**delta-Tocopherol**

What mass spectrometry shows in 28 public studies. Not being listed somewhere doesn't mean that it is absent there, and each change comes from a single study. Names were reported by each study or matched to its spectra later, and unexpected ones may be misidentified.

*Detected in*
- blood plasma (Homo sapiens): 7 studies
- feces (Homo sapiens): 4 studies
- cecal contents (Mus musculus): 3 studies
- blood serum (Homo sapiens): 2 studies
- feces (Mus musculus): 2 studies
- colon contents (Mus musculus): 2 studies
- feces (microbial community with Homo sapiens): 2 studies
- edible part (Cicer arietinum): 1 study
- feces (Felis catus): 1 study
- edible part (Glycine max): 1 study
- breast milk (Homo sapiens): 1 study
- bone marrow (Mus musculus): 1 study
- small intestinal content (Mus musculus): 1 study
- cecal contents (Mus musculus with Clostridioides difficile): 1 study
- cecal contents (Mus musculus with Clostridium sporogenes): 1 study
- feces (Mus musculus with Clostridium sporogenes): 1 study
- blood serum (Mus musculus): 1 study
- urine (Mus musculus): 1 study
- cecum (Mus musculus with Escherichia coli): 1 study
- cecum (Mus musculus): 1 study
- heart (Mus musculus): 1 study
- stomach contents (Mus musculus): 1 study
- proximal small intestine contents (Mus musculus): 1 study
- mid small intestine contents (Mus musculus): 1 study
- distal small intestine contents (Mus musculus): 1 study
- edible part (Phaseolus vulgaris): 1 study
- edible part (Solanum lycopersicum): 1 study
- feces (microbial community with Canis lupus familiaris): 1 study

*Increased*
- Crohn disease vs non-IBD controls, in serum of adult people: 2x (n=20)

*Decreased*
- malnourished diet vs control isocaloric diet, in small intestinal fecal contents from female C57BL/6 mice: 5.7x (n=4)